Sumo3 (Small ubiquitin-related modifier 3) in Mus musculus [Q9Z172]

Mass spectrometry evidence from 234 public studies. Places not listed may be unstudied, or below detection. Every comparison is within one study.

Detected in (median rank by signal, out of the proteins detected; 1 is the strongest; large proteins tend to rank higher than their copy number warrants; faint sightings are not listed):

* splenic red pulp macrophages [rank 62 of 6400 (1 study)]
* mini-oocytes [rank 97 of 6000 (1 study)]
* pancreatic epithelial cells [rank 190 of 5400 (1 study)]
* peritoneal macrophages [rank 210 of 6800 (1 study)]
* spinal cord macrophages [rank 300 of 8400 (1 study)]
* preMegE bone marrow progenitors [rank 240 of 4200 (1 study)]
* full-grown oocytes [rank 230 of 3200 (2 studies, 160 to 290)]
* small cell lung cancer cells [rank 320 of 5700 (1 study)]
* preCFU-E bone marrow progenitors [rank 300 of 4400 (1 study)]
* tenocytes [rank 400 of 6200 (1 study)]
* MutuDC cells [rank 470 of 6400 (1 study)]
* Th17 cells [rank 370 of 3100 (1 study)]
* renal proximal tubule cells [rank 320 of 2000 (1 study)]
* posterior presomitic mesoderm [rank 610 of 7400 (1 study)]
* blood progenitor cells [rank 660 of 8300 (1 study)]
* somites [rank 690 of 7500 (1 study)]
* anterior presomitic mesoderm [rank 700 of 7500 (1 study)]
* microglia [rank 680 of 7200 (4 studies, 190 to 1600)]
* Ba/F3 cells [rank 660 of 5700 (1 study)]
* bEnd.3 cells [rank 680 of 5300 (2 studies, 360 to 990)]
* pancreas [rank 800 of 7400 (2 studies, 660 to 940)]
* bone marrow-derived macrophages (Mus musculus with Mycobacterium avium) [rank 450 of 2100 (1 study)]
* intestinal epithelial cells [rank 830 of 7300 (1 study)]
* oocytes [rank 590 of 3600 (4 studies, 520 to 990)]
* embryonic stem cells [rank 700 of 4900 (8 studies, middle half 290 to 1200)]
* embryonic cerebral cortex [rank 980 of 6200 (2 studies, 230 to 1700)]
* bone marrow inflammatory monocytes [rank 1000 of 6700 (1 study)]
* bone marrow-derived macrophages [rank 1000 of 6200 (7 studies, 370 to 3600)]
* spinal cord [rank 930 of 5200 (2 studies, 400 to 1500)]
* blood basophils [rank 820 of 3700 (1 study)]
* visceral adipose tissue [rank 1300 of 8700 (1 study)]
* pancreatic islets [rank 1200 of 7000 (4 studies, 430 to 3200)]
* kidney glomerulus [rank 1300 of 8800 (1 study)]
* thymus [rank 1300 of 7900 (2 studies, 200 to 2400)]
* 1-cell embryo [rank 730 of 2500 (1 study)]
* cultured microglia [rank 1200 of 7000 (1 study)]
* cytotoxic T cells [rank 1200 of 6700 (4 studies, 920 to 4300)]
* BV-2 cells [rank 1200 of 6200 (3 studies, 140 to 2700)]
* cecum [rank 990 of 4200 (1 study)]
* ovary [rank 1200 of 5900 (1 study)]
* Th2 cells [rank 1300 of 7100 (1 study)]
* MIN6 cells [rank 860 of 3000 (1 study)]
* 2-cell embryo [rank 750 of 2200 (1 study)]
* subcutaneous adipose tissue [rank 1500 of 8700 (1 study)]
* hepatocytes [rank 1300 of 6600 (3 studies, 270 to 2700)]
* Paneth cells (Mus musculus with Salmonella enterica) [rank 1100 of 4600 (1 study)]
* quadriceps muscle [rank 1000 of 4000 (1 study)]
* Paneth cells [rank 1100 of 4600 (1 study)]
* nucleus accumbens [rank 1200 of 5400 (1 study)]
* CD8+ T cells [rank 1400 of 6800 (7 studies, 130 to 3900)]
* kidney tubules [rank 1400 of 6100 (2 studies, 1300 to 1500)]
* cortico-hippocampal neurons [rank 1200 of 4000 (1 study)]
* 8-cell embryo [rank 920 of 2400 (1 study)]
* hippocampal graft (Homo sapiens with Mus musculus) [rank 1600 of 7600 (1 study)]
* CD4+ T cells [rank 1600 of 6700 (4 studies, 640 to 2200)]
* lung tumor [rank 1300 of 4400 (1 study)]
* neuroblastoma tumor [rank 1800 of 8200 (2 studies, 1200 to 2400)]
* thoracic aorta [rank 1800 of 7900 (1 study)]
* prostate [rank 1100 of 3100 (2 studies, 300 to 1900)]
* bone marrow neutrophils [rank 1200 of 3400 (1 study)]
* embryo [rank 1500 of 5400 (2 studies, 460 to 2600)]
* fibroblasts [rank 1800 of 6400 (2 studies, 880 to 2700)]
* cerebral cortex [rank 1900 of 6900 (4 studies, 430 to 3200)]
* intestine [rank 2000 of 7600 (3 studies, 1600 to 5200)]
* bone marrow monocytes [rank 1500 of 4100 (1 study)]
* cardiomyocytes [rank 1800 of 5500 (1 study)]
* spleen [rank 2300 of 8200 (6 studies, 96 to 4900)]
* abscess interface (Mus musculus with Staphylococcus aureus) [rank 1200 of 2200 (1 study)]
* striatum [rank 2100 of 6500 (5 studies, 700 to 5300)]
* cortex [rank 1700 of 4200 (1 study)]
* kidney [rank 2200 of 6700 (9 studies, middle half 1200 to 4200)]
* mIMCD3 cells [rank 2000 of 5500 (1 study)]
* stomach [rank 2500 of 8000 (2 studies, 1300 to 3700)]
* RAW264.7 cells [rank 2100 of 5500 (2 studies, 850 to 3300)]
* cortical GFP-negative cells [rank 1600 of 3200 (1 study)]
* jejunum [rank 2500 of 7600 (2 studies, 2400 to 2600)]
* testis [rank 2600 of 8300 (2 studies, 1600 to 3600)]
* neural stem cells [rank 2300 of 6000 (2 studies, 200 to 4300)]
* tendon [rank 1600 of 3000 (2 studies, 720 to 2500)]
* heart infarct border zone [rank 1600 of 2900 (1 study)]
* kidney medullary cells [rank 1900 of 4200 (1 study)]
* skin fibroblasts [rank 2200 of 5400 (1 study)]
* lens fiber cells [rank 1400 of 2300 (1 study)]
* KPK cells [rank 1800 of 3700 (1 study)]
* retina [rank 2000 of 4600 (6 studies, 190 to 2700)]
* Neuro-2a cells [rank 2500 of 6900 (3 studies, 760 to 2700)]
* liver [rank 2300 of 5700 (35 studies, middle half 1200 to 3800)]
* BMA3.1A7 cells [rank 2300 of 5500 (1 study)]
* pericytes [rank 2200 of 5000 (1 study)]
* subcutaneous white adipose tissue [rank 2600 of 6900 (2 studies, 310 to 4800)]
* B cells [rank 2700 of 7000 (2 studies, 380 to 4900)]
* T cells [rank 2100 of 4300 (2 studies, 89 to 4100)]
* dorsal root ganglion [rank 2900 of 7900 (3 studies, 2400 to 4700)]
* LM3 cells [rank 2500 of 5800 (1 study)]
* skin [rank 2400 of 5500 (2 studies, 570 to 4300)]
* cortical neurons [rank 2800 of 7000 (2 studies, 1900 to 3700)]
* GT1-7 cells [rank 2000 of 3700 (1 study)]
* leukemia stem cells [rank 2600 of 6100 (2 studies, 430 to 4800)]
* immortalized bone marrow-derived macrophages [rank 2700 of 6300 (1 study)]
* 4-cell embryo [rank 2000 of 3600 (2 studies, 810 to 3300)]
* ventral tegmental area [rank 2000 of 3200 (1 study)]
* prefrontal cortex [rank 2400 of 4900 (2 studies, 2100 to 2700)]
* alveolar type 2 cells [rank 2100 of 3700 (1 study)]
* KP-1 cells [rank 2100 of 3600 (1 study)]
* heart left ventricle [rank 1900 of 2900 (1 study)]
* naive CD4+ T cells [rank 2000 of 3100 (1 study)]
* embryo head [rank 3100 of 7400 (1 study)]
* B16-F10 cells [rank 3100 of 7400 (1 study)]
* brain endothelial cells [rank 2100 of 3000 (1 study)]
* MII oocytes [rank 2700 of 5200 (3 studies, 720 to 3200)]
* dentate gyrus granule cell layer [rank 2400 of 3700 (1 study)]
* brain [rank 3300 of 6900 (9 studies, middle half 1700 to 3800)]
* thalamus [rank 3800 of 8800 (1 study)]
* intestinal organoids [rank 2800 of 4600 (1 study)]
* preosteoclasts [rank 3100 of 5600 (1 study)]
* lung neutrophils [rank 2500 of 3800 (1 study)]
* natural killer cells [rank 2800 of 4600 (1 study)]
* embryonic fibroblasts [rank 3400 of 6900 (7 studies, 790 to 5000)]
* late 2-cell embryo [rank 3000 of 5200 (2 studies, 3000 to 3100)]
* CLU177 cells [rank 2700 of 4100 (1 study)]
* late 1-cell embryo [rank 3100 of 5200 (2 studies, 2500 to 3600)]
* neural progenitor cells [rank 3000 of 4600 (2 studies, 1200 to 4700)]
* ML-1 cells [rank 3800 of 7000 (1 study)]
* J774A.1 cells [rank 3600 of 5900 (1 study)]
* gastruloids [rank 3300 of 5000 (1 study)]
* right ventricle [rank 3500 of 5100 (1 study)]
* head [rank 4000 of 5800 (1 study)]
* mammary xenograft tumor (Homo sapiens with Mus musculus) [rank 4800 of 8100 (1 study)]
* primary neurons [rank 5300 of 9200 (1 study)]
* glomeruli [rank 5800 of 9700 (1 study)]

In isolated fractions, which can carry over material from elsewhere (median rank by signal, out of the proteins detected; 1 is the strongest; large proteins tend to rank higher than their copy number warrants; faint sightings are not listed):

* bone marrow, membranes [rank 500 of 8500 (1 study)]
* MIN6 cells, culture medium [rank 200 of 1100 (1 study)]
* bone marrow, cytoplasm [rank 610 of 7300 (1 study)]
* cerebral cortex, cytosol [rank 890 of 8200 (1 study)]
* hippocampus, cytosol [rank 890 of 7800 (1 study)]
* embryonic stem cells, chromatin [rank 900 of 4900 (2 studies, 260 to 1500)]
* hippocampus, synaptosomes [rank 1400 of 6600 (2 studies, 990 to 1900)]
* stem cells, chromatin [rank 1200 of 4300 (1 study)]

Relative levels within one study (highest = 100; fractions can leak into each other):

* late 1-cell embryo 100, MII oocytes 93, late 2-cell embryo 71, 4-cell embryo 58, down to blastocyst 22
* microglia 100, cultured microglia 29, BV-2 cells 25
* bone marrow 100, small intestine 24, large intestine 20, liver 19, down to lung 12
* paw skin 100, dorsal root ganglion 54, dorsal spinal cord 33
* fractions of neural stem cells: cytosol 100, whole 50, nucleus 49

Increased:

* day 3 vs day 0 of reprogramming, CYLD-deficient, in mouse embryonic fibroblasts and early iPSC colonies during reprogramming with Yamanaka factors: 2.4× (n=3)
* cycloheximide (9 h) vs untreated (9 h), in cultured early preimplantation embryos of mice: 2.7× (n=2)
* 24 h of epiblast-like cell induction vs untreated, in mouse embryonic stem cells (E14TG2a) differentiated towards epiblast-like cells: 1.9× (n=4)
* 48 h of epiblast-like cell induction vs untreated, in mouse embryonic stem cells (E14TG2a) differentiated towards epiblast-like cells: 2× (n=4)
* wild-type Citrobacter rodentium infection vs uninfected, in intestinal epithelial cells isolated from the colon of mice: 1.5× (n=2)
* 450 mOsm/l medium vs 350 mOsm/l control, both at 37 °C, in quiescent primary lung fibroblasts from mice, grown to confluence in culture: 1.9× (n=2)
* postnatal day 15 vs day 10, in oocytes isolated from mouse ovaries: 1.6× (n=6)

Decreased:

* anti-IgM (40 h) vs naive, in B cells purified from lymph nodes of adult C57BL/6 mice: 1.5× (n=3)
* anti-IgM + anti-CD40 (40 h) vs naive, in B cells purified from lymph nodes of adult C57BL/6 mice: 1.6× (n=3)
* anti-IgM + anti-CD40 + IL-4 (40 h) vs naive, in B cells purified from lymph nodes of adult C57BL/6 mice: 1.7× (n=3)
* anti-IgM + IL-4 (40 h) vs naive, in B cells purified from lymph nodes of adult C57BL/6 mice: 1.6× (n=3)
* GATA-2 -77 enhancer mutant vs wild type, in FACS-sorted blood progenitor cells from mice: 1.5× (n=3)
* Compound 27 Elovl1 inhibitor (7 days) vs vehicle, in membrane fraction of bone marrow cells from INR leukemic mice co-cultured with bone marrow endothelial cells: 2.6× (n=3)
* 4 weeks vs 1 week of age, in brain of C57BL/6J mice: 1.6× (n=9)
* CD3/CD28 activation for 24 h vs non-stimulated, empty vector, in primary CD4+ T cells from mice transduced with an empty vector: 2× (n=4)
* CD3/CD28 activation for 48 h vs non-stimulated, empty vector, in primary CD4+ T cells from mice transduced with an empty vector: 2.9× (n=4)
* CD3/CD28 stimulation for 48 h vs not stimulated, Foxk1 knockout, in CD8+ T cells from wild-type mice: 1.8× (n=4)
* 120 h vs 0 h, in mouse embryonic stem cell-derived gastruloids: 1.6× (n=3)
* 4 weeks vs 1 week of age, in kidney of C57BL/6J mice: 2.1× (n=10)
* lean-mouse adipocyte EVs (ultracentrifugation) vs vehicle, in SILAC heavy-labelled mouse MIN6 insulinoma cells: 4.1× (n=4)
* postnatal day 5 vs day 2, in oocytes isolated from mouse ovaries: 2.3× (n=6)

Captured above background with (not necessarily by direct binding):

* HA-IKZF1 wild-type pull-down vs control cells pull-down, in anti-HA pull-downs from mouse B3 pre-B cells: 130× (n=3)
* Morc3-3xFLAG pull-down vs untagged control pull-down, in anti-FLAG pull-downs from crosslinked chromatin of mouse embryonic stem cells: quantified only in Morc3-FLAG (n=3)
* wild-type Morc3-3xFLAG rescue pull-down vs untagged control pull-down, in anti-FLAG pull-downs from crosslinked chromatin of mouse embryonic stem cells: quantified only in Morc3 wt rescue (n=3)
* GR ChIP vs IgG ChIP, low-fat diet, in anti-GR chromatin pull-downs from liver of mice on a low-fat diet vs anti-IgG chromatin pull-downs from liver of mice on a low-fat diet: quantified only in LF GR (n=3)
* GR ChIP vs IgG ChIP, high-fat diet, in anti-GR chromatin pull-downs from liver of mice on a high-fat diet vs anti-IgG chromatin pull-downs from liver of mice on a high-fat diet: quantified only in HF GR (n=3)
* PROX1 pull-down vs IgG control, in chromatin immunoprecipitates from formaldehyde-crosslinked liver of C57BL/6N mice: 5× (n=4)
* PROX1 pull-down vs control IgG, in anti-PROX1 and control IgG chromatin pull-downs from crosslinked nuclear extracts of liver of adult C57BL/6N mice: quantified only in PROX1 (n=4)

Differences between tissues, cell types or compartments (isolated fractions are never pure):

* GFP-positive interneurons vs GFP-negative cells, both from sham mice, in Mus musculus: 2.2× lower (n=6)
* kidney vs brain, in Mus musculus: 1.4× lower (n=2)
* liver vs brain, in Mus musculus: 1.4× lower (n=2)
* nucleus vs cytosol, in mouse neural stem cells: 2.1× lower (n=4)